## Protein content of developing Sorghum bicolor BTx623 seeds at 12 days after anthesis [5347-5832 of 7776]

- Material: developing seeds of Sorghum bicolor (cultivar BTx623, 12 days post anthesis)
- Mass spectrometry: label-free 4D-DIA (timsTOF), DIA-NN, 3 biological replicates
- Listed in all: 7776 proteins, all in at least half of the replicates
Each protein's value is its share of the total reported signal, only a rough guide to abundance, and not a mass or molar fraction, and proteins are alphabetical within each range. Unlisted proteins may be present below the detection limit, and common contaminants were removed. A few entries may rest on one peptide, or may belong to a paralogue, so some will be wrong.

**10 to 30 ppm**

| gene | protein name |
| --- | --- |
| 170F8.15 | Putative glucosyl transferase |
| KATNA1 | Katanin p60 ATPase-containing subunit A1 |
| LSM4 | U6 snRNA-associated Sm-like protein LSm4 |
| rpl16 | Large ribosomal subunit protein uL16c |
| Sb0067s002010 | Cell wall invertase |
| SORBI_3001G009700 | Histone H2A |
| SORBI_3001G010400 | SnRK1-interacting protein 1 |
| SORBI_3001G016000 | poly(ADP-ribose) glycohydrolase |
| SORBI_3001G019900 | E3 ubiquitin-protein ligase RNF170 |
| SORBI_3001G027600 | Large ribosomal subunit protein uL18c |
| SORBI_3001G028100 | RNA helicase |
| SORBI_3001G028400 | Transmembrane protein 184A |
| SORBI_3001G030300 | Mitochondrial import inner membrane translocase subunit |
| SORBI_3001G031400 | Mitotic-spindle organizing protein 1 |
| SORBI_3001G033400 | non-specific serine/threonine protein kinase |
| SORBI_3001G038800 | WH2 domain-containing protein |
| SORBI_3001G045700 | Cellulose synthase |
| SORBI_3001G048900 | EF-hand domain-containing protein |
| SORBI_3001G053000 | Small multi-drug export protein |
| SORBI_3001G053800 | Splicing factor Cactin |
| SORBI_3001G056700 | BZIP domain-containing protein |
| SORBI_3001G056800 | GB1/RHD3-type G domain-containing protein |
| SORBI_3001G085900 | Mitochondrial carrier protein |
| SORBI_3001G090800 | PHD-type domain-containing protein |
| SORBI_3001G093800 | Protein SPIRRIG |
| SORBI_3001G097200 | non-specific serine/threonine protein kinase |
| SORBI_3001G098000 | Inositol 3-kinase |
| SORBI_3001G103000 | Uncharacterized protein |
| SORBI_3001G105200 | RNA helicase |
| SORBI_3001G108100 | Uncharacterized protein |
| SORBI_3001G112700 | anthranilate synthase |
| SORBI_3001G114200 | Protein POLLEN DEFECTIVE IN GUIDANCE 1 |
| SORBI_3001G119000 | Plantacyanin |
| SORBI_3001G119100 | Plantacyanin |
| SORBI_3001G120400 | phospholipase A2 |
| SORBI_3001G132400 | Plasma membrane ATPase |
| SORBI_3001G136400 | Sulfotransferase |
| SORBI_3001G136900 | E2 ubiquitin-conjugating enzyme |
| SORBI_3001G138400 | Pre-mRNA-splicing factor Syf1/CRNKL1-like C-terminal HAT-repeats domain-containing protein |
| SORBI_3001G143300 | Uncharacterized protein |
| SORBI_3001G143600 | SEC7 domain-containing protein |
| SORBI_3001G154400 | Expp1 protein |
| SORBI_3001G186600 | Uncharacterized protein |
| SORBI_3001G189600 | F-box domain-containing protein |
| SORBI_3001G195700 | Uncharacterized protein |
| SORBI_3001G206000 | Phospholipid/glycerol acyltransferase domain-containing protein |
| SORBI_3001G210700 | HNH nuclease domain-containing protein |
| SORBI_3001G229300 | RNase H type-1 domain-containing protein |
| SORBI_3001G231500 | Ubiquitin-like domain-containing protein |
| SORBI_3001G249400 | Tetrapyrrole methylase domain-containing protein |
| SORBI_3001G249600 | Glutathione S-transferase |
| SORBI_3001G250700 | Centromere protein O |
| SORBI_3001G252000 | ACT domain-containing protein ACR |
| SORBI_3001G254800 | Uncharacterized protein |
| SORBI_3001G283600 | Uncharacterized protein |
| SORBI_3001G295500 | Uncharacterized protein |
| SORBI_3001G300700 | Uncharacterized protein |
| SORBI_3001G307400 | Uncharacterized protein |
| SORBI_3001G313700 | Uncharacterized protein |
| SORBI_3001G340300 | GBF-interacting protein 1 N-terminal domain-containing protein |
| SORBI_3001G352500 | DUF4057 domain-containing protein |
| SORBI_3001G353200 | Copper transport protein |
| SORBI_3001G358600 | Low temperature viability protein |
| SORBI_3001G359200 | Cytochrome P450 |
| SORBI_3001G360000 | Protein-serine/threonine kinase |
| SORBI_3001G363700 | Uncharacterized protein |
| SORBI_3001G365600 | Serine aminopeptidase S33 domain-containing protein |
| SORBI_3001G384100 | phosphoglycerate mutase (2,3-diphosphoglycerate-independent) |
| SORBI_3001G387700 | Bifunctional inhibitor/plant lipid transfer protein/seed storage helical domain-containing protein |
| SORBI_3001G391600 | Alkaline/neutral invertase |
| SORBI_3001G395400 | UBC core domain-containing protein |
| SORBI_3001G399300 | protein-serine/threonine phosphatase |
| SORBI_3001G400700 | Bet v I/Major latex protein domain-containing protein |
| SORBI_3001G404200 | Mitochondrial import inner membrane translocase subunit TIM22 |
| SORBI_3001G406100 | Mitochondrial succinate-fumarate transporter 1 |
| SORBI_3001G408700 | Uncharacterized protein |
| SORBI_3001G426000 | SHSP domain-containing protein |
| SORBI_3001G427500 | Potassium channel tetramerisation-type BTB domain-containing protein |
| SORBI_3001G457900 | Uncharacterized protein |
| SORBI_3001G459400 | TF-B3 domain-containing protein |
| SORBI_3001G460800 | Uncharacterized protein |
| SORBI_3001G461300 | Pentacotripeptide-repeat region of PRORP domain-containing protein |
| SORBI_3001G467000 | ADP-ribosylation factor-like protein 8B |
| SORBI_3001G484100 | AB hydrolase-1 domain-containing protein |
| SORBI_3001G490950 | PIR2-like helical domain-containing protein |
| SORBI_3001G504200 | Uncharacterized protein |
| SORBI_3001G507900 | Methyltransferase type 12 domain-containing protein |
| SORBI_3001G508200 | Uncharacterized protein |
| SORBI_3001G508800 | Beta-amylase |
| SORBI_3001G518200 | AAA+ ATPase domain-containing protein |
| SORBI_3001G520500 | CS domain-containing protein |
| SORBI_3001G527900 | NAC-A/B domain-containing protein |
| SORBI_3001G530600 | Protein kinase domain-containing protein |
| SORBI_3001G532300 | AB hydrolase-1 domain-containing protein |
| SORBI_3001G544300 | tRNA (guanosine(18)-2'-O)-methyltransferase TARBP1 |
| SORBI_3002G000600 | Glycosyltransferase subfamily 4-like N-terminal domain-containing protein |
| SORBI_3002G029300 | PH domain-containing protein |
| SORBI_3002G038400 | GCK domain-containing protein |
| SORBI_3002G040800 | non-specific serine/threonine protein kinase |
| SORBI_3002G046100 | Uncharacterized protein |
| SORBI_3002G056000 | DNA (cytosine-5)-methyltransferase |
| SORBI_3002G058000 | Thioredoxin |
| SORBI_3002G067000 | AAA+ ATPase domain-containing protein |
| SORBI_3002G071500 | DNA damage-binding protein 1 |
| SORBI_3002G083900 | RRM domain-containing protein |
| SORBI_3002G087000 | Proteasome subunit beta |
| SORBI_3002G090200 | CMP/dCMP-type deaminase domain-containing protein |
| SORBI_3002G113500 | Rapid alkalinization factor 1 |
| SORBI_3002G116300 | Poly [ADP-ribose] polymerase |
| SORBI_3002G116700 | Thaumatin-like protein |
| SORBI_3002G133100 | Arogenate dehydratase |
| SORBI_3002G134200 | Protein HIRA |
| SORBI_3002G139600 | Uncharacterized protein |
| SORBI_3002G148900 | glucan endo-1,3-beta-D-glucosidase |
| SORBI_3002G164900 | SGNH hydrolase-type esterase domain-containing protein |
| SORBI_3002G177700 | Histone acetyltransferase type B catalytic subunit |
| SORBI_3002G185900 | RING-type domain-containing protein |
| SORBI_3002G190300 | Cytochrome P450 |
| SORBI_3002G192900 | AUGMIN subunit 5 |
| SORBI_3002G194900 | CENP-V/GFA domain-containing protein |
| SORBI_3002G200100 | Uncharacterized protein |
| SORBI_3002G202300 | Golgi SNAP receptor complex member 1 |
| SORBI_3002G207900 | aldehyde oxygenase (deformylating) |
| SORBI_3002G213400 | Uncharacterized protein |
| SORBI_3002G230800 | Cyanobacterial aminoacyl-tRNA synthetase CAAD domain-containing protein |
| SORBI_3002G239000 | Phytocyanin domain-containing protein |
| SORBI_3002G243650 | Metallo-beta-lactamase domain-containing protein |
| SORBI_3002G250400 | 3-hydroxy-3-methylglutaryl coenzyme A reductase |
| SORBI_3002G252500 | Mitochondrial adenine nucleotide transporter BTL1 |
| SORBI_3002G253600 | K Homology domain-containing protein |
| SORBI_3002G270000 | Ubiquitin-like domain-containing protein |
| SORBI_3002G277900 | Phosphatidylinositol-specific phospholipase C X domain-containing protein |
| SORBI_3002G278600 | Peptidyl-prolyl cis-trans isomerase |
| SORBI_3002G301500 | Amidase domain-containing protein |
| SORBI_3002G303800 | SKA complex subunit 1 homolog |
| SORBI_3002G304700 | Protein RFT1 homolog |
| SORBI_3002G304900 | Ribosomal protein L15 |
| SORBI_3002G313400 | RNA helicase |
| SORBI_3002G317200 | tRNA wybutosine-synthesizing protein 2/3/4 |
| SORBI_3002G318600 | RRM domain-containing protein |
| SORBI_3002G319400 | AAA+ ATPase domain-containing protein |
| SORBI_3002G329400 | Beta-amylase |
| SORBI_3002G330300 | Uncharacterized protein |
| SORBI_3002G339500 | sphingosine kinase |
| SORBI_3002G341200 | Protein kinase domain-containing protein |
| SORBI_3002G352401 | Uncharacterized protein |
| SORBI_3002G352600 | Uncharacterized protein |
| SORBI_3002G352700 | t-SNARE coiled-coil homology domain-containing protein |
| SORBI_3002G358800 | Interferon-related developmental regulator N-terminal domain-containing protein |
| SORBI_3002G368000 | Probable 6-phosphogluconolactonase |
| SORBI_3002G375900 | glycerophosphodiester phosphodiesterase |
| SORBI_3002G380600 | Transcription elongation factor SPT4 homolog |
| SORBI_3002G384200 | Uncharacterized protein |
| SORBI_3002G403200 | Uncharacterized protein |
| SORBI_3002G405600 | Ataxin-2 C-terminal domain-containing protein |
| SORBI_3002G417900 | PAP/OAS1 substrate-binding-related domain-containing protein |
| SORBI_3002G422500 | Uncharacterized protein |
| SORBI_3002G424000 | DOG1 domain-containing protein |
| SORBI_3002G430200 | DNA replication complex GINS protein PSF2 |
| SORBI_3003G004300 | K Homology domain-containing protein |
| SORBI_3003G004600 | WIT1/2 N-terminal helical bundle domain-containing protein |
| SORBI_3003G005900 | Glycosyltransferase family 92 protein |
| SORBI_3003G030800 | PRA1 family protein |
| SORBI_3003G043200 | Translocation and assembly module TamB C-terminal domain-containing protein |
| SORBI_3003G044200 | C2 domain-containing protein |
| SORBI_3003G051200 | NADH:ubiquinone oxidoreductase intermediate-associated protein 30 domain-containing protein |
| SORBI_3003G055500 | Sugar phosphate transporter domain-containing protein |
| SORBI_3003G058100 | DCD domain-containing protein |
| SORBI_3003G059400 | BP28 C-terminal domain-containing protein |
| SORBI_3003G073900 | Uncharacterized protein |
| SORBI_3003G074900 | Methyltransferase type 11 domain-containing protein |
| SORBI_3003G086300 | Uncharacterized protein |
| SORBI_3003G087100 | Protein MAO HUZI 4, chloroplastic |
| SORBI_3003G087200 | Aspergillus nuclease S1 |
| SORBI_3003G092800 | ABC transporter domain-containing protein |
| SORBI_3003G105900 | RING-type domain-containing protein |
| SORBI_3003G109500 | DUF1664 domain-containing protein |
| SORBI_3003G121300 | Mediator of RNA polymerase II transcription subunit 27 |
| SORBI_3003G122000 | Pre-mRNA-splicing factor SPF27 |
| SORBI_3003G133800 | Uncharacterized protein |
| SORBI_3003G136800 | Charged multivesicular body protein 7 |
| SORBI_3003G140600 | Peroxidase |
| SORBI_3003G149800 | RRM domain-containing protein |
| SORBI_3003G151000 | FAM192A/Fyv6 N-terminal domain-containing protein |
| SORBI_3003G151300 | non-specific serine/threonine protein kinase |
| SORBI_3003G152700 | BCNT-C domain-containing protein |
| SORBI_3003G155100 | Uncharacterized protein |
| SORBI_3003G165101 | RNA-binding protein 8A |
| SORBI_3003G168100 | DUF632 domain-containing protein |
| SORBI_3003G171500 | J domain-containing protein |
| SORBI_3003G195300 | Late embryogenesis abundant protein LEA-2 subgroup domain-containing protein |
| SORBI_3003G213900 | SMP-30/Gluconolactonase/LRE-like region domain-containing protein |
| SORBI_3003G224300 | Large ribosomal subunit protein uL6 alpha-beta domain-containing protein |
| SORBI_3003G226700 | Kinesin-like protein |
| SORBI_3003G233100 | Glycosyltransferase |
| SORBI_3003G233700 | Rubisco LSMT substrate-binding domain-containing protein |
| SORBI_3003G256200 | Small ribosomal subunit protein bS20c |
| SORBI_3003G256800 | DNA-directed RNA polymerase III subunit RPC3 |
| SORBI_3003G259100 | GPI transamidase component family protein / Gaa1-like family protein |
| SORBI_3003G269200 | Uncharacterized protein |
| SORBI_3003G273100 | Vesicle transport v-SNARE N-terminal domain-containing protein |
| SORBI_3003G275800 | C2 NT-type domain-containing protein |
| SORBI_3003G283700 | Uncharacterized protein |
| SORBI_3003G287100 | NADPH-dependent diflavin oxidoreductase 1 |
| SORBI_3003G289900 | ENTH domain-containing protein |
| SORBI_3003G291500 | Tr-type G domain-containing protein |
| SORBI_3003G293200 | Zinc finger CCCH domain-containing protein 19 |
| SORBI_3003G302900 | Uncharacterized protein |
| SORBI_3003G304000 | Major facilitator superfamily (MFS) profile domain-containing protein |
| SORBI_3003G319100 | ferroxidase |
| SORBI_3003G322300 | F1F0-ATPase inhibitor protein |
| SORBI_3003G325400 | DNA-3-methyladenine glycosylase I |
| SORBI_3003G325700 | Uncharacterized protein |
| SORBI_3003G326100 | Purple acid phosphatase |
| SORBI_3003G341400 | PX domain-containing protein |
| SORBI_3003G356500 | Bifunctional inhibitor/plant lipid transfer protein/seed storage helical domain-containing protein |
| SORBI_3003G360000 | Acetyltransferase |
| SORBI_3003G372200 | non-specific serine/threonine protein kinase |
| SORBI_3003G372400 | Amidophosphoribosyltransferase |
| SORBI_3003G372600 | Uncharacterized protein |
| SORBI_3003G376100 | Extradiol ring-cleavage dioxygenase class III enzyme subunit B domain-containing protein |
| SORBI_3003G376800 | Nitroreductase domain-containing protein |
| SORBI_3003G381600 | Clp ATPase C-terminal domain-containing protein |
| SORBI_3003G388900 | Pentacotripeptide-repeat region of PRORP domain-containing protein |
| SORBI_3003G389400 | Patatin |
| SORBI_3003G392100 | Peptidase M3A/M3B catalytic domain-containing protein |
| SORBI_3003G396800 | Small ribosomal subunit protein mS35 mitochondrial conserved domain-containing protein |
| SORBI_3003G402000 | C3H1-type domain-containing protein |
| SORBI_3003G408000 | Large ribosomal subunit protein bL27c |
| SORBI_3003G414300 | Heparan-alpha-glucosaminide N-acetyltransferase catalytic domain-containing protein |
| SORBI_3003G420800 | Glycerol-3-phosphate dehydrogenase [NAD(+)] |
| SORBI_3003G421800 | Calcineurin-like phosphoesterase domain-containing protein |
| SORBI_3003G440700 | Protein phosphatase 1 regulatory subunit 7 |
| SORBI_3003G445000 | Pectin acetylesterase |
| SORBI_3004G007600 | Glycosyltransferase 61 catalytic domain-containing protein |
| SORBI_3004G010300 | Phospholipid/glycerol acyltransferase domain-containing protein |
| SORBI_3004G012000 | WW domain-containing oxidoreductase |
| SORBI_3004G012900 | DUF1995 domain-containing protein |
| SORBI_3004G024100 | AT-hook motif nuclear-localized protein |
| SORBI_3004G026400 | Uncharacterized protein |
| SORBI_3004G028800 | RING-type domain-containing protein |
| SORBI_3004G034300 | Uncharacterized protein |
| SORBI_3004G037300 | Terpene cyclase/mutase family member |
| SORBI_3004G040500 | Uncharacterized protein |
| SORBI_3004G052900 | BPL/LPL catalytic domain-containing protein |
| SORBI_3004G062500 | 4-coumarate--CoA ligase |
| SORBI_3004G067900 | Uncharacterized protein |
| SORBI_3004G087366 | Aminotransferase-like plant mobile domain-containing protein |
| SORBI_3004G096400 | Serine/threonine-protein phosphatase 2A 55 kDa regulatory subunit B |
| SORBI_3004G121100 | Autophagy-related protein 101 |
| SORBI_3004G122800 | Uncharacterized protein |
| SORBI_3004G128100 | 68 kDa protein HP68 |
| SORBI_3004G173100 | Protein ECERIFERUM 7 |
| SORBI_3004G193700 | TLC domain-containing protein |
| SORBI_3004G198500 | Brix domain-containing protein |
| SORBI_3004G199500 | Folate receptor-like domain-containing protein |
| SORBI_3004G223800 | Pentacotripeptide-repeat region of PRORP domain-containing protein |
| SORBI_3004G225000 | CN hydrolase domain-containing protein |
| SORBI_3004G232800 | Uncharacterized protein |
| SORBI_3004G241900 | Protease Do-like PDZ domain-containing protein |
| SORBI_3004G252900 | Transcription factor IIA alpha/beta subunit |
| SORBI_3004G259700 | 60S ribosomal protein L31 |
| SORBI_3004G286200 | DUF632 domain-containing protein |
| SORBI_3004G295900 | Cdc23 domain-containing protein |
| SORBI_3004G300000 | AAA+ ATPase domain-containing protein |
| SORBI_3004G306100 | MHD1 domain-containing protein |
| SORBI_3004G315900 | Knottin scorpion toxin-like domain-containing protein |
| SORBI_3004G320500 | Uncharacterized protein |
| SORBI_3004G321900 | AAA+ ATPase domain-containing protein |
| SORBI_3004G330000 | ATP-dependent RNA helicase |
| SORBI_3004G343400 | 2-(3-amino-3-carboxypropyl)histidine synthase subunit 1 |
| SORBI_3004G354100 | signal peptidase I |
| SORBI_3004G355500 | Replication protein A C-terminal domain-containing protein |
| SORBI_3004G357400 | Beta-catenin-like protein 1 N-terminal domain-containing protein |
| SORBI_3005G001700 | EF-hand domain-containing protein |
| SORBI_3005G015700 | Late embryogenesis abundant protein LEA-2 subgroup domain-containing protein |
| SORBI_3005G018050 | C3H1-type domain-containing protein |
| SORBI_3005G022000 | Uncharacterized protein |
| SORBI_3005G023900 | Protein kinase domain-containing protein |
| SORBI_3005G025700 | RRM domain-containing protein |
| SORBI_3005G026200 | ARM repeat superfamily protein |
| SORBI_3005G027400 | RRM domain-containing protein |
| SORBI_3005G028100 | Nucleolar complex protein 2 homolog |
| SORBI_3005G028400 | Calcium-transporting ATPase |
| SORBI_3005G044100 | Late embryogenesis abundant protein LEA-2 subgroup domain-containing protein |
| SORBI_3005G044300 | Exocyst subunit Exo70 family protein |
| SORBI_3005G059600 | Uncharacterized protein |
| SORBI_3005G072100 | Protein translocase subunit SecA |
| SORBI_3005G073500 | TF-B3 domain-containing protein |
| SORBI_3005G087900 | Non-lysosomal glucosylceramidase |
| SORBI_3005G110526 | Oligosaccharyltransferase complex subunit |
| SORBI_3005G111000 | non-specific serine/threonine protein kinase |
| SORBI_3005G131100 | Uncharacterized protein |
| SORBI_3005G138500 | Uncharacterized protein |
| SORBI_3005G140001 | Xyloglucan endotransglucosylase/hydrolase |
| SORBI_3005G143900 | RCC1-like domain-containing protein |
| SORBI_3005G144500 | Glycosyltransferase 6 |
| SORBI_3005G146000 | Knottin scorpion toxin-like domain-containing protein |
| SORBI_3005G153000 | Agenet domain-containing protein |
| SORBI_3005G154000 | FAD/NAD(P)-binding domain-containing protein |
| SORBI_3005G155300 | BSD domain-containing protein |
| SORBI_3005G159600 | TPX2 C-terminal domain-containing protein |
| SORBI_3005G175600 | Uncharacterized protein |
| SORBI_3005G194900 | phosphoserine phosphatase |
| SORBI_3005G204200 | Prokaryotic-type class I peptide chain release factors domain-containing protein |
| SORBI_3005G204700 | Pectate lyase superfamily protein domain-containing protein |
| SORBI_3005G211500 | Fibronectin type III-like domain-containing protein |
| SORBI_3005G218000 | Amine oxidase domain-containing protein |
| SORBI_3005G221300 | Knottin scorpion toxin-like domain-containing protein |
| SORBI_3006G007001 | Late embryogenesis abundant protein LEA-2 subgroup domain-containing protein |
| SORBI_3006G013100 | Uncharacterized protein |
| SORBI_3006G029400 | SGNH hydrolase-type esterase domain-containing protein |
| SORBI_3006G039400 | Cation efflux protein transmembrane domain-containing protein |
| SORBI_3006G041700 | Momilactone A synthase |
| SORBI_3006G049100 | Uncharacterized protein |
| SORBI_3006G052800 | 2-oxoglutarate dehydrogenase, mitochondrial |
| SORBI_3006G065100 | Clp R domain-containing protein |
| SORBI_3006G065200 | SAM domain-containing protein |
| SORBI_3006G078500 | Uncharacterized protein |
| SORBI_3006G081000 | non-specific serine/threonine protein kinase |
| SORBI_3006G082000 | Subtilisin-like protease |
| SORBI_3006G084000 | Threonylcarbamoyladenosine tRNA methylthiotransferase |
| SORBI_3006G086800 | Uncharacterized protein |
| SORBI_3006G087400 | DUF218 domain-containing protein |
| SORBI_3006G094000 | Pectinesterase inhibitor domain-containing protein |
| SORBI_3006G096900 | Uncharacterized protein |
| SORBI_3006G105600 | ABC transporter B family member 19 |
| SORBI_3006G105800 | Tyrosine--tRNA ligase |
| SORBI_3006G116100 | RRM domain-containing protein |
| SORBI_3006G122600 | protein-L-isoaspartate(D-aspartate) O-methyltransferase |
| SORBI_3006G125800 | B-keto acyl reductase |
| SORBI_3006G131500 | non-specific serine/threonine protein kinase |
| SORBI_3006G142700 | Vacuolar ATPase assembly protein VMA22 |
| SORBI_3006G143200 | ATP-dependent RNA helicase |
| SORBI_3006G147200 | dCTP pyrophosphatase 1 |
| SORBI_3006G151100 | Uncharacterized protein |
| SORBI_3006G155800 | Checkpoint protein |
| SORBI_3006G158200 | non-specific serine/threonine protein kinase |
| SORBI_3006G159600 | Cytochrome b561 domain-containing protein |
| SORBI_3006G181400 | Tyrosinase copper-binding domain-containing protein |
| SORBI_3006G184900 | Uncharacterized protein |
| SORBI_3006G186800 | polyprenal reductase |
| SORBI_3006G193500 | Uncharacterized protein |
| SORBI_3006G197300 | Uncharacterized protein |
| SORBI_3006G204900 | Protein kinase domain-containing protein |
| SORBI_3006G206200 | Uncharacterized protein |
| SORBI_3006G232400 | Uncharacterized protein |
| SORBI_3006G238700 | Plant synaptotagmin |
| SORBI_3006G240800 | TH1 domain-containing protein |
| SORBI_3006G242300 | Reactive oxygen species modulator 1 |
| SORBI_3006G244400 | Aspergillus nuclease S1 |
| SORBI_3006G252700 | Protein kinase domain-containing protein |
| SORBI_3007G008300 | CAF-1 p60 homolog |
| SORBI_3007G008900 | SAC domain-containing protein |
| SORBI_3007G026600 | Kelch repeat-containing protein |
| SORBI_3007G035600 | MSP domain-containing protein |
| SORBI_3007G040500 | Embryo surrounding factor 1 brassicaceae domain-containing protein |
| SORBI_3007G041000 | Uncharacterized protein |
| SORBI_3007G045201 | Prefoldin subunit 2 |
| SORBI_3007G046800 | Knottin scorpion toxin-like domain-containing protein |
| SORBI_3007G066900 | Germin-like protein |
| SORBI_3007G075900 | SKP1 component dimerisation domain-containing protein |
| SORBI_3007G077532 | Ubiquitin-like protease family profile domain-containing protein |
| SORBI_3007G105100 | mitogen-activated protein kinase kinase |
| SORBI_3007G106700 | SAM-dependent MTase RsmB/NOP-type domain-containing protein |
| SORBI_3007G113900 | Reticulon-like protein |
| SORBI_3007G126200 | Thioredoxin-like protein YLS8 |
| SORBI_3007G126600 | RRM domain-containing protein |
| SORBI_3007G148700 | Exocyst subunit Exo70 family protein |
| SORBI_3007G161400 | Peroxisomal membrane protein PMP22 |
| SORBI_3007G162100 | Thiaminase-2/PQQC domain-containing protein |
| SORBI_3007G164200 | DUF1618 domain-containing protein |
| SORBI_3007G169700 | uridine nucleosidase |
| SORBI_3007G170900 | Histidine-containing phosphotransfer protein |
| SORBI_3007G171100 | peptidylprolyl isomerase |
| SORBI_3007G172700 | YTH domain-containing family protein |
| SORBI_3007G177300 | Uncharacterized protein |
| SORBI_3007G178900 | Alpha/beta hydrolase fold-3 domain-containing protein |
| SORBI_3007G205700 | chitinase |
| SORBI_3007G210500 | Uncharacterized protein |
| SORBI_3007G211800 | Carbohydrate kinase PfkB domain-containing protein |
| SORBI_3007G213300 | glycerophosphodiester phosphodiesterase |
| SORBI_3007G213600 | DM2 domain-containing protein |
| SORBI_3007G217100 | Sas10 C-terminal domain-containing protein |
| SORBI_3007G218800 | Caffeoyl-CoA O-methyltransferase |
| SORBI_3007G219200 | Transmembrane 9 superfamily member |
| SORBI_3007G220100 | RING-type domain-containing protein |
| SORBI_3007G220900 | Large ribosomal subunit protein bL9c |
| SORBI_3007G225200 | Nitronate monooxygenase domain-containing protein |
| SORBI_3008G014300 | Mitochondrial glycoprotein |
| SORBI_3008G020200 | UDP-N-acetylglucosamine transferase subunit ALG14 |
| SORBI_3008G027000 | Rp1-like protein |
| SORBI_3008G027300 | Rx N-terminal domain-containing protein |
| SORBI_3008G027800 | Expansin-like CBD domain-containing protein |
| SORBI_3008G032900 | U3 small nucleolar RNA-associated protein 25 |
| SORBI_3008G034400 | DEAD/DEAH-box helicase domain-containing protein |
| SORBI_3008G036400 | DUF6598 domain-containing protein |
| SORBI_3008G037500 | AB hydrolase-1 domain-containing protein |
| SORBI_3008G042600 | Alpha-1,3-mannosyl-glycoprotein 2-beta-N-acetylglucosaminyltransferase |
| SORBI_3008G061100 | Cx9C motif-containing protein 4 |
| SORBI_3008G064100 | Flavin-containing monooxygenase |
| SORBI_3008G072500 | Methyltransferase type 11 domain-containing protein |
| SORBI_3008G089100 | RING-type E3 ubiquitin transferase |
| SORBI_3008G093200 | GLTSCR protein conserved domain-containing protein |
| SORBI_3008G101600 | Translation initiation factor eIF2B subunit alpha |
| SORBI_3008G101850 | Uncharacterized protein |
| SORBI_3008G125000 | Clathrin/coatomer adaptor adaptin-like N-terminal domain-containing protein |
| SORBI_3008G131100 | Aminopeptidase P N-terminal domain-containing protein |
| SORBI_3008G132600 | BAT2 N-terminal domain-containing protein |
| SORBI_3008G135800 | Uncharacterized protein |
| SORBI_3008G167400 | Knottin scorpion toxin-like domain-containing protein |
| SORBI_3008G171400 | Metallo-beta-lactamase domain-containing protein |
| SORBI_3008G175100 | 39S ribosomal protein L41-A, mitochondrial |
| SORBI_3008G182500 | Thaumatin-like protein |
| SORBI_3008G184400 | Peptidase A1 domain-containing protein |
| SORBI_3008G191400 | Glucose/Sorbosone dehydrogenase domain-containing protein |
| SORBI_3009G003000 | methionine S-methyltransferase |
| SORBI_3009G010000 | Uncharacterized protein |
| SORBI_3009G014200 | ENTH domain-containing protein |
| SORBI_3009G025800 | Tetraspanin-3 |
| SORBI_3009G026500 | E3 SUMO-protein ligase SIZ1 |
| SORBI_3009G040600 | DNA helicase |
| SORBI_3009G040800 | DNA 5'-3' helicase |
| SORBI_3009G056300 | PHD finger protein ALFIN-LIKE |
| SORBI_3009G066400 | MAR-binding filament-like protein 1 |
| SORBI_3009G069200 | DUF8003 domain-containing protein |
| SORBI_3009G075100 | Bet v I/Major latex protein domain-containing protein |
| SORBI_3009G089700 | Ras-related protein RGP2 |
| SORBI_3009G100300 | Uncharacterized protein |
| SORBI_3009G102100 | DUF538 family protein |
| SORBI_3009G126400 | Decapping nuclease |
| SORBI_3009G132600 | CW-type domain-containing protein |
| SORBI_3009G138700 | WD repeat-containing protein 55 |
| SORBI_3009G150900 | 3-hydroxyacyl-[acyl-carrier-protein] dehydratase |
| SORBI_3009G171200 | PX domain-containing protein |
| SORBI_3009G172500 | alanine--glyoxylate transaminase |
| SORBI_3009G182700 | Zinc finger protein 830 |
| SORBI_3009G189200 | Secretory carrier-associated membrane protein |
| SORBI_3009G191500 | TRUD domain-containing protein |
| SORBI_3009G198100 | Transcription factor VOZ1 |
| SORBI_3009G201200 | Small-subunit processome Utp12 domain-containing protein |
| SORBI_3009G205700 | Glycosyltransferase |
| SORBI_3009G213800 | DUF1230 family protein |
| SORBI_3009G219500 | Tropinone reductase-like 3 |
| SORBI_3009G220100 | Exostosin GT47 domain-containing protein |
| SORBI_3009G225200 | Uncharacterized protein |
| SORBI_3009G228300 | Large ribosomal subunit protein bL21m |
| SORBI_3009G259100 | CCT domain-containing protein |
| SORBI_3010G000300 | Bax inhibitor 1 |
| SORBI_3010G000700 | RING-type E3 ubiquitin transferase |
| SORBI_3010G010700 | PHD-type domain-containing protein |
| SORBI_3010G028400 | Peptide methionine sulfoxide reductase A5 |
| SORBI_3010G029300 | Acid phosphatase |
| SORBI_3010G031600 | Early nodulin-93-like |
| SORBI_3010G040200 | Uncharacterized protein |
| SORBI_3010G044800 | Hexosyltransferase |
| SORBI_3010G046300 | PIN domain-containing protein |
| SORBI_3010G050800 | Peptidase S9 prolyl oligopeptidase catalytic domain-containing protein |
| SORBI_3010G060000 | Uncharacterized protein |
| SORBI_3010G061800 | Uncharacterized protein |
| SORBI_3010G068300 | Glycosyltransferase |
| SORBI_3010G069600 | mitogen-activated protein kinase kinase |
| SORBI_3010G079100 | LysM domain-containing protein |
| SORBI_3010G084700 | NADH:flavin oxidoreductase/NADH oxidase N-terminal domain-containing protein |
| SORBI_3010G090900 | Membrane-anchored ubiquitin-fold protein |
| SORBI_3010G091900 | HVA22-like protein |
| SORBI_3010G098200 | Uncharacterized protein |
| SORBI_3010G106100 | Endoglucanase |
| SORBI_3010G143100 | Secreted protein |
| SORBI_3010G144400 | Glycosyltransferase 61 catalytic domain-containing protein |
| SORBI_3010G153400 | protein-serine/threonine phosphatase |
| SORBI_3010G162400 | FAD-binding PCMH-type domain-containing protein |
| SORBI_3010G166100 | 40S ribosomal protein S24 |
| SORBI_3010G168600 | PPPDE domain-containing protein |
| SORBI_3010G171000 | Phospholipid-transporting ATPase |
| SORBI_3010G203300 | Elongator complex protein 4 |
| SORBI_3010G204400 | PX domain-containing protein |
| SORBI_3010G205100 | sucrose-phosphate synthase |
| SORBI_3010G209900 | PLD phosphodiesterase domain-containing protein |
| SORBI_3010G223300 | CDP-diacylglycerol--inositol 3-phosphatidyltransferase |
| SORBI_3010G228700 | Uncharacterized protein |
| SORBI_3010G237800 | C2H2-type domain-containing protein |
| SORBI_3010G257400 | Uncharacterized protein |
| SORBI_3010G260200 | Uncharacterized protein |
| SORBI_3010G262000 | tRNA-dihydrouridine(16/17) synthase [NAD(P)(+)] |
| SORBI_3010G279700 | PA domain-containing protein |